**Peroxiredoxin-6 (PRDX6) in Gallus gallus**

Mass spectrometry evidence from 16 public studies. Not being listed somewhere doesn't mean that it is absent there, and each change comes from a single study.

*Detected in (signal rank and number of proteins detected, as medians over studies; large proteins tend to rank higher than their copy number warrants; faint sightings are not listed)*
  skeletal muscle  rank 62 of 1000 (1 study)
  midbrain  rank 160 of 5800 (1 study)
  liver  rank 140 of 3300 (2 studies, 130 to 150)
  brain  rank 220 of 6300 (1 study)
  DF-1 cells  rank 200 of 2800 (1 study)
  chondrogenic micromass culture  rank 280 of 5900 (1 study)
  DF-1 cells (Gallus gallus with Infectious bursal disease virus)  rank 200 of 2900 (1 study)
  egg tooth  rank 150 of 1400 (1 study)
  breast muscle  rank 120 of 840 (2 studies, 99 to 150)
  upper beak epithelium  rank 190 of 1500 (1 study)
  embryonic fibroblasts  rank 390 of 2300 (1 study)
  DT40 cells  rank 600 of 5100 (2 studies, 430 to 770)
  blood plasma  rank 260 of 660 (1 study)
  bursa of Fabricius (Gallus gallus with Reticuloendotheliosis virus)  rank 990 of 5600 (1 study)

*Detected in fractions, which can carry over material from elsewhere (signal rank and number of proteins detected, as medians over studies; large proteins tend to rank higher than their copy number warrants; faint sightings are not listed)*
  pectoralis major muscle, sarcoplasmic reticulum  rank 140 of 1700 (1 study)
  DT40 cells, chromatin  rank 1500 of 5700 (1 study)

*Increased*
  day 15 vs day 1 of chondrogenic culture, in chondrogenic micromass cultures from chicken embryonic limb bud chondroprogenitor cells: 2.2× (n=3)

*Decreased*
  resilient vs susceptible birds, 48 h after H7N1 HPAIV infection, in blood plasma of Ross 308 broiler chickens: 6.3× (n=2)

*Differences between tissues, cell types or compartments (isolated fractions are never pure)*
  migrasomes (collagen) vs cell body, in Gallus gallus embryo cells: 1.4× lower (n=3)
  migrasomes (trypsin) vs cell body, in Gallus gallus embryo cells: 1.6× lower (n=2)